== RAP2C Ras-related protein Rap-2c in Bos taurus ==

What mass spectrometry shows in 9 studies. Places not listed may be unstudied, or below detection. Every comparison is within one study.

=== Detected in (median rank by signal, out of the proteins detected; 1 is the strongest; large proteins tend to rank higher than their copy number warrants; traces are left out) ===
8-12 cell embryo [no. 630 of 1600 (1 study)]
4-6 cell embryo [no. 640 of 1600 (1 study)]
embryo [no. 710 of 1700 (1 study)]
endometrial epithelial cells [no. 810 of 1700 (1 study)]
blastocyst [no. 1000 of 2000 (1 study)]
soft palate epithelial cells (Bos taurus with Foot-and-mouth disease virus) [no. 1400 of 2400 (1 study)]
arcuate nucleus [no. 2000 of 4300 (1 study)]
kidney [no. 2200 of 5200 (1 study)]

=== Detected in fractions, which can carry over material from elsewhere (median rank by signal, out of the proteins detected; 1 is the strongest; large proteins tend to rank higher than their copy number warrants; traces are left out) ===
seminal plasma, extracellular vesicles [no. 230 of 1800 (1 study)]
uterine fluid, extracellular vesicles [no. 440 of 2100 (1 study)]

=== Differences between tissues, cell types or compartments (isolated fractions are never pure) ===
outer cortex region 2 vs inner cortex, in insoluble fraction of lens cortex fiber cells from bovine lenses: 4.3× higher (n=4)